**Rattus norvegicus Got2 Aspartate aminotransferase, mitochondrial [P00507]**

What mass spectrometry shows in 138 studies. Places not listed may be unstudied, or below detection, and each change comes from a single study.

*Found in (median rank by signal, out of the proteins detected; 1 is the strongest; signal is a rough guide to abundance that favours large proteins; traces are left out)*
* left ventricle [#22 of 5400 (1 study)]
* right ventricle [#20 of 3200 (2 studies, 17 to 23)]
* right atrium [#30 of 5700 (1 study)]
* atrial cardiomyocytes [#27 of 4400 (1 study)]
* medial amygdala [#29 of 4500 (1 study)]
* R28 cells [#29 of 4200 (1 study)]
* lateral septum [#28 of 3800 (1 study)]
* heart left ventricle [#28 of 3000 (6 studies, 16 to 67)]
* left atrium [#39 of 5600 (1 study)]
* kidney tubules [#43 of 5900 (1 study)]
* frontal cortex [#42 of 5800 (2 studies, 33 to 52)]
* heart ventricle [#26 of 2100 (1 study)]
* glomerulus [#45 of 6200 (1 study)]
* primary hepatocytes [#27 of 2200 (1 study)]
* cochlea [#27 of 2000 (1 study)]
* neocortex [#37 of 3300 (1 study)]
* Sertoli cells [#45 of 4400 (1 study)]
* cerebellum molecular layer [#52 of 5100 (1 study)]
* cerebellar white matter [#51 of 4900 (1 study)]
* trigeminal ganglion [#52 of 4800 (1 study)]
* nucleus accumbens [#58 of 5900 (2 studies, 52 to 65)]
* heart [#35 of 2100 (14 studies, middle half 27 to 45)]
* brain [#46 of 3200 (9 studies, middle half 34 to 62)]
* spinal cord [#63 of 5500 (4 studies, 57 to 73)]
* cardiomyocytes [#55 of 3500 (4 studies, 13 to 140)]
* hippocampus [#58 of 3800 (10 studies, middle half 38 to 71)]
* medial prefrontal cortex [#66 of 4500 (1 study)]
* submandibular gland [#68 of 4700 (1 study)]
* liver [#56 of 3000 (14 studies, middle half 37 to 64)]
* oligodendrocyte precursor cells [#63 of 3400 (1 study)]
* prostate [#82 of 3900 (1 study)]
* primitive heart tube [#110 of 7100 (1 study)]
* cerebral cortex [#87 of 3900 (1 study)]
* kidney [#89 of 4000 (6 studies, 62 to 120)]
* spinal dorsal horn [#61 of 1700 (1 study)]
* heart primordium [#130 of 7200 (1 study)]
* INS-1E cells [#120 of 6300 (2 studies, 110 to 130)]
* skeletal muscle [#78 of 2600 (2 studies, 52 to 100)]
* liver microtissues [#47 of 880 (1 study)]
* cultured neuronal cells [#130 of 6300 (1 study)]
* INS-1 cells [#120 of 5000 (1 study)]
* RCS cells [#100 of 3400 (1 study)]
* muscle [#67 of 1400 (1 study)]
* cortical neurons [#100 of 3300 (2 studies, 70 to 130)]
* INS-1 832/13 cells [#110 of 3200 (1 study)]
* C6 cells [#64 of 1100 (2 studies, 61 to 67)]
* NR8383 macrophages [#74 of 1300 (1 study)]
* thymus [#130 of 3800 (1 study)]
* ependymal cells [#74 of 1100 (1 study)]
* gastrocnemius muscle [#45 of 400 (1 study)]
* visual cortex [#100 of 1900 (1 study)]
* tibialis anterior muscle [#58 of 640 (1 study)]
* neurointermediate lobe of pituitary [#200 of 7400 (2 studies, 160 to 240)]
* NR8383 cells [#150 of 3700 (2 studies, 71 to 220)]
* cardiomyocyte-neuron co-culture [#120 of 2500 (1 study)]
* ovary [#120 of 2400 (1 study)]
* plantaris muscle [#84 of 1100 (1 study)]
* bone marrow mesenchymal stromal cells [#240 of 7300 (1 study)]
* retina [#64 of 520 (2 studies, 47 to 81)]
* cardiac fibroblasts [#170 of 2800 (1 study)]
* astrocytes [#190 of 2200 (2 studies)]
* colon [#180 of 1800 (1 study)]
* cerebrospinal fluid [#130 of 990 (1 study)]
* skin [#130 of 780 (1 study)]
* saliva [#92 of 360 (1 study)]
* lung [#390 of 5100 (3 studies, 380 to 450)]
* PC12 cells [#340 of 3600 (3 studies, 48 to 930)]
* tendon [#120 of 220 (1 study)]
* spermatocytes [#560 of 4300 (1 study)]
* periodontal ligament [#130 of 190 (1 study)]
* spleen [#470 of 2600 (1 study)]
* biotube graft [#380 of 1600 (1 study)]
* bronchoalveolar lavage fluid [#350 of 1100 (1 study)]
* spermatids [#750 of 4200 (1 study)]
* testis [#630 of 3000 (4 studies, 480 to 690)]
* urine [#1200 of 1900 (1 study)]

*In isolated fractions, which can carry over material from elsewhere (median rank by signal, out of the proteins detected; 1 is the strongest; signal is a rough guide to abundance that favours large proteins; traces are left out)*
* hippocampus, synaptosomes [#4 of 2100 (1 study)]
* frontal cortex, synaptosomes [#18 of 6700 (1 study)]
* striatum, membranes [#26 of 2400 (1 study)]
* prefrontal cortex, non-synaptic mitochondria [#24 of 960 (1 study)]
* right ventricle, mitochondria [#46 of 2500 (1 study)]
* INS-1E cells, membranes [#92 of 9300 (1 study)]
* prefrontal cortex, synaptosomes [#45 of 1800 (1 study)]
* hippocampus, synaptoneurosomes [#71 of 3800 (1 study)]
* prefrontal cortex, synaptosol [#35 of 850 (1 study)]
* outer renal cortex, depleted of abundant proteins [#49 of 1500 (1 study)]
* cardiomyocytes, membranes and myofilaments [#50 of 1500 (1 study)]
* prefrontal cortex, cytosol [#45 of 1200 (2 studies)]
* cultured neurons, membranes [#72 of 2300 (1 study)]
* heart, mitochondria [#43 of 790 (1 study)]
* juxtamedullary renal cortex, depleted of abundant proteins [#77 of 1500 (1 study)]
* neonatal ventricular myocytes, culture medium [#56 of 620 (1 study)]
* PC12 cells, culture medium [#180 of 1600 (2 studies, 92 to 280)]
* kidney, mitochondria [#150 of 810 (1 study)]
* NR8383 macrophages, culture medium [#130 of 540 (1 study)]
* NR8383 cells, culture medium [#150 of 780 (1 study)]
* cultured neuronal cells, culture medium [#340 of 2900 (1 study)]
* primary hepatocytes, culture medium [#170 of 720 (1 study)]
* INS-1E cells, nucleus [#820 of 9300 (1 study)]
* liver, microsomes [#750 of 5400 (1 study)]
* brain, synaptic vesicles [#670 of 3200 (1 study)]
* L6 myoblasts, membranes [#950 of 6200 (1 study)]
* INS-1E cells, cytoplasm [#1900 of 6800 (1 study)]

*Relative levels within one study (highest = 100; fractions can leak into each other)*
* right ventricle 100, left ventricle 85, right atrium 36, left atrium 34
* heart 100, skeletal muscle 68, liver 43, brain 43, down to testis 3
* kidney 100, skeletal muscle 89, lung 16, testis 9
* brain 100, liver 99, kidney 74, testis 13
* angiotumoroids 100, tumor cell spheroids 96, microvascular fragment spheroids 46
* fractions of INS-1E cells: membranes 100, whole 75, nucleus 19, cytoplasm 4

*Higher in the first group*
* angiotumoroids of primary rat breast tumor cells co-cultured with adipose-derived microvascular fragments in low-attachment culture vs spheroids of rat adipose-derived microvascular fragments grown in low-attachment culture; angiotumoroid (tumor cells plus microvascular fragments) vs microvascular fragment spheroid: 2.1-fold (n=4)
* membrane-enriched fraction of rat L6 myoblast cell line differentiated into myotubes; 7-day myotubes vs undifferentiated myoblasts: 2.1-fold (n=3)
* rat PC12 cells (total cell lysate); ATG5 knockout vs wild type: 2.5-fold (n=3)
* primary cells from DMBA-induced mammary tumours of female Wistar rats, expanded in culture; 3D spheroid culture vs 2D monolayer culture: 1.5-fold (n=5)

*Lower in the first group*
* neonatal rat ventricular myocytes in culture; Tbx18 transduction vs GFP transduction: 1.3-fold (n=5)
* secreted proteins in the culture medium of rat PC12 cells; VAMP7 knockout vs wild type: 4.1-fold (n=3)

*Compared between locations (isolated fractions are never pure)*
* Rattus norvegicus brain; synaptic vesicle fraction vs synaptosome fraction: 51-fold lower (n=3)
* Rattus norvegicus; C6 glioma cells vs astrocytes: 2.8-fold higher (n=11)
* Rattus norvegicus; cardiac fibroblasts vs cardiomyocytes: 3.2-fold lower (n=3)
* femoral bone tissue of rats; defect callus with scaffold vs contralateral bone, diabetic rats, 21 days: 1.6-fold higher (n=4)
* Rattus norvegicus INS-1E cells; cytoplasm vs total lysate: 23-fold lower (n=3)
* Rattus norvegicus INS-1E cells; nucleus vs total lysate: 4.1-fold lower (n=3)
* Rattus norvegicus; kidney vs lung: 6.6-fold higher (n=8, technical repeats)
* Rattus norvegicus; tubules vs glomeruli, after ex vivo perifusion: 1.7-fold higher (n=3)
* heart tissue of rats; left atrium vs left ventricle: 2.5-fold lower (n=3)
* Rattus norvegicus; lung vs kidney: 6.6-fold lower (n=4)
* Rattus norvegicus; skeletal muscle vs liver, both fresh frozen: 1.8-fold higher (n=4)
* heart tissue of rats; right atrium vs right ventricle: 2.6-fold lower (n=3)
* Rattus norvegicus; testis vs liver, both fresh frozen: 13-fold lower (n=4)
* Rattus norvegicus; testis vs kidney: 11-fold lower (n=4)
* Rattus norvegicus; testis vs liver: 7.8-fold lower (n=3)